## SLIRP1 GEO13361p1, Drosophila melanogaster [Q0KHQ1]

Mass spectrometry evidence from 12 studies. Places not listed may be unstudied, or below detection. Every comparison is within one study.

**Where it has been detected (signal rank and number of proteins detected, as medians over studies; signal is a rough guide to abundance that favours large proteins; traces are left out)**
flight muscle	#660 of 2200 (1 study)
testis	#1300 of 5700 (1 study)
head	#2400 of 5300 (3 studies, 2200 to 2600)
prepupa	#2800 of 6900 (1 study)
S2R+ cells	#2900 of 4200 (1 study)

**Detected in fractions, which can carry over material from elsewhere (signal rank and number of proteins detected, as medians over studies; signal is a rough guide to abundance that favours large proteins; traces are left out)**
L2-4 cells, membranes	#360 of 3900 (1 study)
L2-4 cells, chromatin	#450 of 3400 (1 study)
L2-4 cells, soluble nuclear extract	#580 of 3800 (1 study)
L2-4 cells, final pellet	#790 of 3300 (1 study)
embryo, nucleus	#910 of 3600 (1 study)

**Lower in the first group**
P. entomophila infection (16 h) vs uninfected — dissected guts of adult male Drosophila melanogaster — 1.5-fold (n=5)
P. entomophila infection (16 h) vs uninfected — dissected guts of adult female Drosophila melanogaster — 1.9-fold (n=5)

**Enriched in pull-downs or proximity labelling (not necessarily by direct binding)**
UV crosslinked vs non-crosslinked — oligo-dT polyA+ RNA pull-downs from Drosophila S2 cells — 12-fold (n=3)

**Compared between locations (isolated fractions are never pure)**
jump muscle vs flight muscle — Drosophila melanogaster — 13-fold lower (n=2)